# FBLN2 (Fibulin-2), Macaca mulatta

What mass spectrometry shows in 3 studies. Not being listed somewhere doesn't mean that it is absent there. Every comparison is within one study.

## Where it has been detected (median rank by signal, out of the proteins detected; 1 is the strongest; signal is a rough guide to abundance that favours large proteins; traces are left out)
• aortic arch  rank 420 of 4800 (1 study)
• femoral artery  rank 380 of 3500 (1 study)
• cerebrospinal fluid  rank 210 of 750 (1 study)
• carotid artery  rank 590 of 4500 (1 study)
• femoral vein  rank 520 of 3300 (1 study)
• skin of back  rank 1400 of 5300 (1 study)
• facial skin  rank 1300 of 3400 (1 study)
• thyroid gland  rank 1700 of 5000 (1 study)
• cecum  rank 2300 of 6500 (1 study)
• ileocecum  rank 2300 of 5300 (1 study)
• lung  rank 2600 of 6200 (1 study)
• fallopian tube  rank 2900 of 6400 (1 study)
• pancreas  rank 3600 of 5300 (1 study)
• thymus  rank 4300 of 6800 (1 study)
• stomach  rank 4500 of 6600 (1 study)

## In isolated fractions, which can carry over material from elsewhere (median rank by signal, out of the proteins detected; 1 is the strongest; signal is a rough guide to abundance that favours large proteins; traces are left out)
• amniotic fluid, depleted of abundant proteins  rank 110 of 1300 (1 study)

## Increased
• aortic arch of female rhesus macaques; elderly (23-27 years) vs young adult (7-8 years): 2.2x (n=4)
• lung of female rhesus macaques; elderly (23-27 years) vs juvenile (3 years): 2.3x (n=4)

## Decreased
• albumin-depleted amniotic fluid from pregnant rhesus macaques; gestation day 110 vs day 85: 2.7x (n=7)
• albumin-depleted amniotic fluid from pregnant rhesus macaques; gestation day 135 vs day 85: 3.3x (n=7)